## Phosphosite changes after Greatwall depletion in Xenopus laevis oocytes four hours after germinal vesicle breakdown (rows 1–212 of 849)

Xenopus oocytes were injected with TRIM21 mRNA together with an anti-Greatwall antibody, so that the kinase is degraded by Trim-Away, or with a control anti-GST antibody. Maturation was then triggered with progesterone, and oocytes were collected four hours after germinal vesicle breakdown, when controls would have reached metaphase II. Without Greatwall, the phosphatase PP2A-B55 stays active and opposes cyclin B/CDK1 phosphorylation. Phosphopeptides were enriched and quantified without labels.

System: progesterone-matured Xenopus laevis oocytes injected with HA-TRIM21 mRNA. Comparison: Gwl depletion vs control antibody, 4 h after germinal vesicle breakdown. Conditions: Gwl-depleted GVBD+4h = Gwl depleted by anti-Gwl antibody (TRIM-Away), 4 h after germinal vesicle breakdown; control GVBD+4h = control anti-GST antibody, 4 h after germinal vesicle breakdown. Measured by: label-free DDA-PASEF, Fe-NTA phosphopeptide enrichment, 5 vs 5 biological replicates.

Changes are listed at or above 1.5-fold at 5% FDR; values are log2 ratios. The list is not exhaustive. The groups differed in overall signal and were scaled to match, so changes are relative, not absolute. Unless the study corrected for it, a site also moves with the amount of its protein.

Of 10077 phosphorylation sites tested, 139 were higher and 710 lower in “Gwl-depleted GVBD+4h” than in “control GVBD+4h”.

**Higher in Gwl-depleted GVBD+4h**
- sycp2l.S S786, Synaptonemal complex protein 2-like isoform X4 [A0A8J0U4M5]  +5.7
- XELAEV_18028431mg S1, Uridine-cytidine kinase [A0A974CY80]  +5.5
- XELAEV_18028431mg S3, Uridine-cytidine kinase [A0A974CY80]  +5.1
- lmo7.S S216, Uncharacterized protein LOC100037140 isoform X3 [A0A8J1MB80]  +4.9
- eef2.1.L T59, Elongation factor 2 [Q7ZXP8]  +4.7
- LOC108707872 S92, Uncharacterized protein LOC108707872 [A0A8J0UC80]  +4.5
- uckl1.L S24, Uridine-cytidine kinase [Q5M7E4]  +4.4
- lmo7.L S355, LIM domain 7 protein L homeolog isoform X18 [A0A8J0U370]  +4.3
- xeco2 S158, XEco2 [A8QZK6]  +4.2
- LOC108713024 T182 and/or T187, Proline-rich Transmembrane protein 4 [A0A1L8GTL0]  +4.0
- XELAEV_18038499mg S1122 and/or Y1124, DNA excision repair protein ERCC-6-like [A0A974H7I5]  +3.9
- slain2l.L S355, SLAIN motif-containing protein-like isoform X2 [A0A1L8F7T0]  +3.9
- LOC108704466 S1129, HECT-type E3 ubiquitin transferase [A0A8J1LHQ4]  +3.8
- uckl1.L S26, Uridine-cytidine kinase [Q5M7E4]  +3.8
- XELAEV_18044026mg S256, Na(+)/H(+) exchange regulatory cofactor NHE-RF [A0A974BY21]  +3.8
- lcmt2.L S355, tRNA wybutosine-synthesizing protein 4 [A0A8J1MPJ7]  +3.7
- ncaph.L T5, Condensin complex subunit 2 [Q7T0P8]  +3.7
- papola.L S542, Poly(A) polymerase [A0A8J0TH80]  +3.7
- tbc1d4.L S648, MGC83651 protein [Q6GN12]  +3.7
- araf.L T259, non-specific serine/threonine protein kinase [A0A974C5I3]  +3.6
- sf3a1.L S407, Splicing factor 3A subunit 1 [A0A974E0N9]  +3.6
- slain2l.L S544, SLAIN motif-containing protein-like isoform X2 [A0A1L8F7T0]  +3.6
- ybx2-b Y178, Y-box-binding protein 2-B [P45441]  +3.6
- slain2l.L S356, SLAIN motif-containing protein-like isoform X2 [A0A1L8F7T0]  +3.6
- XELAEV_18038687mg S837, ATP-dependent helicase ATRX [A0A974C6N1]  +3.5
- limch1 S201, LIM and calponin homology domains-containing protein 1 [Q3KQW7]  +3.5
- glrx5.S S55, Glutaredoxin-related protein 5, mitochondrial [A0A1L8F0C6]  +3.5
- XELAEV_18042286mg S553, SLAIN motif-containing protein-like [A0A974H5Y2]  +3.5
- XELAEV_18038687mg S833, ATP-dependent helicase ATRX [A0A974C6N1]  +3.5
- map4.L T739, Microtubule-associated protein [A0A8J0VMN7]  +3.5
- LOC108695735 S1473, non-specific serine/threonine protein kinase [A0A8J1L7T9]  +3.5
- LOC108695735 S1327, non-specific serine/threonine protein kinase [A0A8J1L7T9]  +3.5
- tpd52.S S74, MGC131302 protein [Q3B8E0]  +3.4
- XELAEV_18018359mg T1397, Treslin N-terminal domain-containing protein [A0A974DE32]  +3.4
- mcm4-b T110, DNA replication licensing factor mcm4-B [P30664]  +3.4
- prpf3.S S131, U4/U6 small nuclear ribonucleoprotein Prp3 [A0A8J1LLJ6]  +3.4
- oxr1.S S2, MGC99199 protein [Q5BJ38]  +3.4
- XELAEV_18033940mg S67, Oxidation resistance protein 1 [A0A974CLB4]  +3.4
- tpm3.S S8, Uncharacterized protein LOC398952 isoform X5 [A0A8J1LMY3]  +3.4
- rtn4.S S737, Reticulon [A0A974CS84]  +3.4
- XB5768883.L S257, MGC86492 protein isoform X1 [A0A8J0TXM7]  +3.3
- mier1.S S10, Mesoderm induction early response protein 1 [A0A8J0V6N7]  +3.3
- ap3d1.S S829, AP-3 complex subunit delta-1 [A0A1L8HNG4]  +3.3
- ppp1r14b.S S5, MGC154438 protein [Q0IHD5]  +3.3
- dtna.L S516, Dystrobrevin [A0A8J0VGX3]  +3.2
- rab11fip5.L S1182, Rab11 family-interacting protein 5 [A0A1L8HSQ9]  +3.2
- BRCA1 T1349, RING-type E3 ubiquitin transferase BRCA1 [B7ZRE7]  +3.2
- LOC108698339 S798, Uncharacterized protein LOC108698339 [A0A8J0TAF8]  +3.2
- lasp1.L T104, LIM and SH3 domain protein 1 [Q7ZXN2]  +3.2
- XELAEV_18011849mg S867, Connector enhancer of kinase suppressor of ras 2 [A0A974DLM8]  +3.2
- prkra-b S217, Interferon-inducible double-stranded RNA-dependent protein kinase activator A homolog B [Q91836]  +3.2
- pygl.L T6, Alpha-1,4 glucan phosphorylase [A0A974C865]  +3.2
- arhgap18.L S15, Rho GTPase activating protein 18 L homeolog isoform X2 [A0A8J1KKW0]  +3.2
- cdr2.S T311, Cerebellar degeneration-related protein 2 [A0A1L8EQK7]  +3.1
- lmo7.S S483, Uncharacterized protein LOC100037140 isoform X3 [A0A8J1MB80]  +3.1
- XELAEV_18022865mg S83, PH domain-containing protein [A0A974HNK3]  +3.1
- hirip3.L S359, HIRA-interacting protein 3 [A0A8J0U3W9]  +3.1
- XELAEV_18038687mg T834, ATP-dependent helicase ATRX [A0A974C6N1]  +3.0
- XELAEV_18025032mg S17, Borealin-2 [A0A974D1K4]  +3.0
- papola.L T541, Poly(A) polymerase [A0A8J0TH80]  +3.0
- ptbp1.S S455, Polypyrimidine tract-binding protein 1 [A0A8J1LHF2]  +3.0
- gtf2f1 T402, General transcription factor IIF subunit 1 [Q04870]  +3.0
- ranbp2.L S2565, Nuclear pore complex protein Nup153 [A0A974DNL8]  +2.9
- LOC121394796 S36, Oocyte zinc finger protein XlCOF6-like isoform X2 [A0A8J1KZR9]  +2.9
- hint2.S S66, Histidine triad nucleotide binding protein 2 S homeolog [Q6NTS0]  +2.9
- lmo7.S S302, Uncharacterized protein LOC100037140 isoform X3 [A0A8J1MB80]  +2.9
- lmo7.S S482, Uncharacterized protein LOC100037140 isoform X3 [A0A8J1MB80]  +2.9
- lig1.L S336, DNA ligase [A0A974CGF8]  +2.9
- limch1 T302, LIM and calponin homology domains-containing protein 1 [Q3KQW7]  +2.9
- MGC64482 S45, Fructose-bisphosphate aldolase [Q5XGT3]  +2.8

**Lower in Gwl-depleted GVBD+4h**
- mcm5-a S550, DNA replication licensing factor mcm5-A [P55862]  -7.1
- map4.S S884, Microtubule-associated protein [A0A1L8FQC1]  -6.8
- snd1.L T423, Staphylococcal nuclease domain-containing protein [Q7ZY98]  -5.9
- mcm10 S674, Protein MCM10 homolog [Q5EAW4]  -5.8
- ythdf2.S S4, YTH domain-containing family protein [Q6NTK2]  -5.8
- pof1b.L S133, Protein POF1B isoform X1 [A0A8J1LI08]  -5.8
- pelp1.L S455, Proline-, glutamic acid- and leucine-rich protein 1 [A0A8J0URX3]  -5.6
- XELAEV_18021705mg S288, Phosphatidylinositol-4-phosphate 3-kinase [A0A974D1V6]  -5.6
- XELAEV_18043576mg T4, YTH domain-containing family protein [A0A974H2I5]  -5.5
- ahctf1.L S1219, Protein ELYS isoform X2 [A0A8J1KP67]  -5.5
- XELAEV_18045905mg S6, Cell division control protein [A0A974BSK2]  -5.5
- dync1li1.S T403, Dynein light intermediate chain [Q9DDL0]  -5.4
- syap1.L S85, MGC80031 protein [Q6IR97]  -5.4
- serbp1.L S376, Plasminogen activator inhibitor 1 RNA-binding protein isoform X1 [A0A1L8GLU2]  -5.4
- snd1.L S422, Staphylococcal nuclease domain-containing protein [Q7ZY98]  -5.4
- XELAEV_18039747mg Y6, Apoptosis regulatory protein Siva [A0A974H8M9]  -5.3
- LOC108702031 S273, Opioid growth factor receptor-like protein 1 [A0A1L8ET41]  -5.3
- eif4b.S S555, Eukaryotic translation initiation factor 4B [A0A8J0ULY7]  -5.2
- ranbp2.S T1134, E3 SUMO-protein ligase RanBP2 [A0A8J0UNV9]  -5.2
- XELAEV_18039747mg S5, Apoptosis regulatory protein Siva [A0A974H8M9]  -5.1
- dhx29 S12, ATP-dependent RNA helicase dhx29 [A3KMI0]  -5.1
- XB5733004.L S41, LOC733268 protein [Q0IH65]  -5.0
- POLD3 S396, DNA polymerase delta subunit 3 [Q52KS2]  -5.0
- map2k6.L S26, mitogen-activated protein kinase kinase [Q6PF61]  -5.0
- nup35.L S250, Nucleoporin NUP53 [Q90XA9]  -5.0
- cpsf1.L S426, Cleavage and polyadenylation specificity factor subunit 1 isoform X2 [A0A8J1KZH1]  -5.0
- XELAEV_18035208mg S144, Type-1 angiotensin II receptor-associated protein-like [A0A974CF74]  -5.0
- dbn1.L S296, ADF-H domain-containing protein [A0A974HSH7]  -5.0
- ptpn9l.S T342, Tyrosine-protein phosphatase non-receptor type 9 [A0A974DSJ7]  -4.9
- LOC108702031 S276, Opioid growth factor receptor-like protein 1 [A0A1L8ET41]  -4.9
- tsc22d1.S S378, TSC22 domain family protein 1 [A0A1L8H9D9]  -4.9
- XELAEV_18036067mg T265, AKT1 substrate 1 [A0A974CGS5]  -4.9
- LOC108699999 S1532, Filamin-A isoform X1 [A0A8J1LP05]  -4.8
- LOC108700560 S228, Vasodilator-stimulated phosphoprotein isoform X1 [A0A8J1LNH7]  -4.8
- ythdf2.S S5, YTH domain-containing family protein [Q6NTK2]  -4.8
- XELAEV_18032172mg S589, Nibrin [A0A974HGH1]  -4.8
- mcm5-a S548, DNA replication licensing factor mcm5-A [P55862]  -4.8
- LOC108710817 T759, Gem-associated protein 5-like isoform X2 [A0A8J1MKI2]  -4.7
- LOC108719780 S426, Cleavage and polyadenylation specificity factor subunit 1-like isoform X1 [A0A8J1L3D0]  -4.7
- ybx2-b S85, Y-box-binding protein 2-B [P45441]  -4.7
- gigyf2.L S30, GRB10-interacting GYF protein 2-like isoform X6 [A0A8J1KRJ7]  -4.6
- XELAEV_18030757mg S599, Serine/threonine-protein kinase greatwall [A0A974HF09]  -4.6
- hic2.L S507, Hypermethylated in cancer 2 protein [A0A974E3I9]  -4.6
- ddi2.L S188, Protein DDI1 homolog 2 isoform X3 [A0A1L8FP79]  -4.6
- rif1.S S1642, replication Timing regulatory factor 1 S homeolog isoform X1 [A0A1L8EP28]  -4.6
- nup155.L S743, Nuclear pore complex protein Nup155 [A0A974I5W8]  -4.6
- arcn1.S S256, Coatomer subunit delta [Q7T0U9]  -4.6
- HIBN S503, Histone-binding protein N1/N2 [P06180]  -4.6
- park7.L T183, protein deglycase [A0A974CG19]  -4.5
- epg5.L T216, Ectopic P granules protein 5 homolog [A0A8J1L9J1]  -4.5
- sgta.S S304, MGC81394 protein [Q6NTZ8]  -4.5
- XELAEV_18030757mg S594, Serine/threonine-protein kinase greatwall [A0A974HF09]  -4.5
- eif4b.L S225, Eukaryotic translation initiation factor 4B isoform X1 [A0A1L8HIK9]  -4.5
- siva1.S S5, Uncharacterized protein LOC100049128 isoform X3 [A0A8J1LKB6]  -4.5
- bola2.L S6, BolA family member 2 L homeolog [Q6GN90]  -4.5
- nup35.L T271, Nucleoporin NUP53 [Q90XA9]  -4.4
- eif5b.L S451, Eukaryotic translation initiation factor 5B [A0A8J0UG02]  -4.4
- zc3h7a.L T149, Zc3hdc7-prov protein [Q6DDZ7]  -4.4
- XELAEV_18019079mg S238, Ribonuclease [A0A974DEY3]  -4.4
- prrc2c.L T2546, protein PRRC2C isoform X1 [A0A8J0UXG1]  -4.4
- LOC108699999 S1080, Filamin-A isoform X1 [A0A8J1LP05]  -4.4
- sytl2.S T2612, Synaptotagmin like 2 S homeolog isoform X1 [A0A8J0UL96]  -4.4
- prrc2c.L T2547, protein PRRC2C isoform X1 [A0A8J0UXG1]  -4.3
- zfr.L S584, Zinc finger RNA-binding protein [A0A8J0VIS0]  -4.3
- map2k6.L S27, mitogen-activated protein kinase kinase [Q6PF61]  -4.3
- XELAEV_18021771mg T608, Eukaryotic translation initiation factor 4 gamma 2 [A0A974HML4]  -4.3
- pcm-1 T421, Pcm-1 protein [B7ZSB2]  -4.3
- tsc2.L S1051, Rap-GAP domain-containing protein [A0A974C0J8]  -4.3
- XELAEV_18029541mg S1240, Eukaryotic translation initiation factor 4 gamma 1 [A0A974CRV4]  -4.3
- XELAEV_18036235mg S179, BRCT domain-containing protein [A0A974CJ81]  -4.3
- thumpd2.L S125, THUMP domain containing 2 L homeolog isoform X1 [A0A1L8G7X0]  -4.3

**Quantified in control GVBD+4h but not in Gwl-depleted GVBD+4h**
- map2k1 T23, Dual specificity mitogen-activated protein kinase kinase 1 [Q05116]  5/5 replicates
- XELAEV_18030757mg S465, Serine/threonine-protein kinase greatwall [A0A974HF09]  5/5 replicates
- XELAEV_18030757mg T729, Serine/threonine-protein kinase greatwall [A0A974HF09]  5/5 replicates
- rbis.S S80, Ribosomal biogenesis factor [A0A1L8FTD7]  5/5 replicates
- XELAEV_18029541mg S726, Eukaryotic translation initiation factor 4 gamma 1 [A0A974CRV4]  5/5 replicates
- XELAEV_18026974mg S95, FERM domain-containing protein [A0A974CWR7]  5/5 replicates
- LOC108716102 T701, Heat shock protein HSP 90-beta isoform X1 [A0A8J1KMK0]  5/5 replicates
- eif4g1.L S666, Eukaryotic translation initiation factor 4 gamma 1 isoform X3 [A0A8J0VC00]  5/5 replicates
- XELAEV_18046656mg T246, Protein NDRG3 [A0A974BU42]  5/5 replicates
- cap1.L S251, Adenylyl cyclase-associated protein [A0A974DN04]  5/5 replicates
- nup35.S S263, Nucleoporin NUP53 [A0A1L8EPF0]  5/5 replicates
- XELAEV_18026530mg S723, polynucleotide adenylyltransferase [A0A974CWB1]  5/5 replicates
- XELAEV_18026541mg S197, Cilia- and flagella-associated protein 36 [A0A974CVS9]  5/5 replicates
- XELAEV_18030757mg T725, Serine/threonine-protein kinase greatwall [A0A974HF09]  5/5 replicates
- eif4g1.L S137, Eukaryotic translation initiation factor 4 gamma 1 isoform X3 [A0A8J0VC00]  5/5 replicates
- tsc1.S S949, Hamartin isoform X5 [A0A1L8F1A4]  5/5 replicates
- melk S407, Maternal embryonic leucine zipper kinase [Q91821]  5/5 replicates
- tsc1.S S1055, Hamartin isoform X5 [A0A1L8F1A4]  5/5 replicates
- cap2.L S301, Adenylyl cyclase-associated protein [Q6JV11]  5/5 replicates
- agap1.L S942, Arf-GAP with GTPase, ANK repeat and PH domain-containing protein 1 isoform X2 [A0A8J1LPP4]  5/5 replicates
- rps6kb1.L S448, Ribosomal protein S6 kinase [A0A1L8HFU6]  5/5 replicates
- HIBN T504, Histone-binding protein N1/N2 [P06180]  5/5 replicates
- eif4b.L S517, Eukaryotic translation initiation factor 4B isoform X1 [A0A1L8HIK9]  5/5 replicates
- celf1-b S206, CUGBP Elav-like family member 1-B [A0A0M4HA62]  5/5 replicates
- nosip S133, Nitric oxide synthase-interacting protein [Q6NUH3]  5/5 replicates
- A0A1X9RKF2 S1311, Mediator of DNA damage checkpoint protein 1  5/5 replicates
- nup35.L T288, Nucleoporin NUP53 [Q90XA9]  5/5 replicates
- mcm5-a S549, DNA replication licensing factor mcm5-A [P55862]  5/5 replicates
- XELAEV_18046656mg S244, Protein NDRG3 [A0A974BU42]  5/5 replicates
- ddx25.L T74, RNA helicase [B1WBD2]  5/5 replicates
- ddx25.L S78, RNA helicase [B1WBD2]  5/5 replicates
- ddx20.L S629, RNA helicase [A0A1L8HF67]  5/5 replicates
- znf638.L T2348, Zinc finger protein 638 isoform X3 [A0A8J1MMB1]  5/5 replicates
- LOC108712252 S334, Protein mono-ADP-ribosyltransferase PARP12 isoform X1 [A0A8J1MS42]  5/5 replicates
- zzef1.S S1972, Zinc finger ZZ-type and EF-hand domain-containing protein 1 [A0A1L8H8K3]  5/5 replicates
- dctd.L S2, dCMP deaminase [Q6NU69]  4/5 replicates
- sos1.L S1152, Son of sevenless homolog 1 [A0A1L8G7X8]  5/5 replicates
- cep97.L S634, Centrosomal protein of 97 kDa [A0A974HYL7]  4/5 replicates
- agap1.L T941, Arf-GAP with GTPase, ANK repeat and PH domain-containing protein 1 isoform X2 [A0A8J1LPP4]  5/5 replicates
- flnb.L S2114, Filamin-B isoform X2 [A0A8J0U5J1]  4/5 replicates
- XELAEV_18042476mg S20, Flotillin [A0A974C441]  5/5 replicates
- dnajc2.S S551, DnaJ homolog subfamily C member 2 [A0A1L8GTY5]  5/5 replicates
- nup93 S80, Nuclear pore complex protein Nup93 [Q7ZX96]  4/5 replicates
- aldh6a1.S S357, methylmalonate-semialdehyde dehydrogenase (CoA acylating) [A0A974C2C5]  4/5 replicates
- XELAEV_18042365mg S225, WH1 domain-containing protein [A0A974H697]  5/5 replicates
- pkp4.S S105, Plakophilin 4 S homeolog [Q8AXM8]  5/5 replicates
- eif4b.L S363, Eukaryotic translation initiation factor 4B isoform X1 [A0A1L8HIK9]  5/5 replicates
- chd8.L S1918, Chromodomain-helicase-DNA-binding protein 8 [A0A1L8I025]  4/5 replicates
- marcks.L S151, Myristoylated alanine-rich C-kinase substrate [A0A1L8G8S4]  5/5 replicates
- eml1.S T42, Echinoderm microtubule associated protein like 1 S homeolog isoform X2 [A0A8J0TEZ1]  4/5 replicates
- fbxo7.S S460, F-box only protein 7 [A0A1L8GQJ3]  5/5 replicates
- A0A1X9RKF2 T1308, Mediator of DNA damage checkpoint protein 1  5/5 replicates
- tnrc6b.L S778, Trinucleotide repeat-containing gene 6B protein isoform X9 [A0A8J0V3G6]  4/5 replicates
- znf638.L T2355, Zinc finger protein 638 isoform X3 [A0A8J1MMB1]  5/5 replicates
- XELAEV_18005139mg S2380, Biorientation of chromosomes in cell division protein 1-like 1 [A0A974I336]  5/5 replicates
- pof1b.S S509, POF1B, actin binding protein S homeolog [B1H1Q8]  4/5 replicates
- XELAEV_18045905mg S10, Cell division control protein [A0A974BSK2]  5/5 replicates
- akap9.S S2269, A-kinase anchor protein 9 isoform X7 [A0A8J0VJJ7]  5/5 replicates
- zzef1.S S1973, Zinc finger ZZ-type and EF-hand domain-containing protein 1 [A0A1L8H8K3]  4/5 replicates
- ppp1r9al.S S165, Neurabin-2 isoform X4 [A0A8J0TT72]  4/5 replicates
- crybg1.L S692, Beta/gamma crystallin domain-containing protein 1 isoform X1 [A0A8J0V827]  4/5 replicates
- ECT2 S441, ECT2 protein [Q6GN25]  4/5 replicates
- LOC108704466 S2062, HECT-type E3 ubiquitin transferase [A0A8J1LHQ4]  5/5 replicates
- gtf2f1 S390, General transcription factor IIF subunit 1 [Q04870]  5/5 replicates
- stambpl1.S S352, AMSH-like protease [A0A8J0TEA0]  5/5 replicates
- nelfe.S S49, Negative elongation factor E [A0A974C459]  5/5 replicates
- cep97.L S633, Centrosomal protein of 97 kDa [A0A974HYL7]  4/5 replicates
- gphn.L T367, Gephyrin L homeolog [Q6DF77]  5/5 replicates
- spag5.L S664, Sperm-associated antigen 5 [A0A974HXJ7]  4/5 replicates
- LOC108704020 S330, Coiled-coil domain-containing protein 66 isoform X1 [A0A8J0U3M1]  4/5 replicates
- XELAEV_18026530mg S552, polynucleotide adenylyltransferase [A0A974CWB1]  4/5 replicates

Two of Greatwall's own sites are detected only in controls, fitting the depletion, and MEK1 T23 is likewise seen only in controls. Many of the strongest losses fall on proteins of DNA replication, the nuclear pore and RNA handling, such as MCM5, MCM10, ELYS, RanBP2 and SND1. A smaller set rises, including several uridine-cytidine kinase and SLAIN-like sites.